**ATP6V0A1 (V-type proton ATPase 116 kDa subunit a 1), Gallus gallus**

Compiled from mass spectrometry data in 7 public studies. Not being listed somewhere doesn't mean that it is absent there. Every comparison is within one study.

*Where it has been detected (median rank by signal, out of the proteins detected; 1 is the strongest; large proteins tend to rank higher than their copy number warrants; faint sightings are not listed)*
midbrain; #2100 of 5800 (1 study)
bursa of Fabricius (Gallus gallus with Reticuloendotheliosis virus); #2400 of 5600 (1 study)
embryonic fibroblasts; #1600 of 2300 (1 study)
DT40 cells; #3200 of 6100 (1 study)
chondrogenic micromass culture; #3500 of 5900 (1 study)
liver; #3600 of 5300 (1 study)

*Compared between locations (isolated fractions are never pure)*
migrasomes (collagen) vs cell body — Gallus gallus embryo cells — 2.6-fold higher (n=3)
migrasomes (trypsin) vs cell body — Gallus gallus embryo cells — 2.3-fold higher (n=2)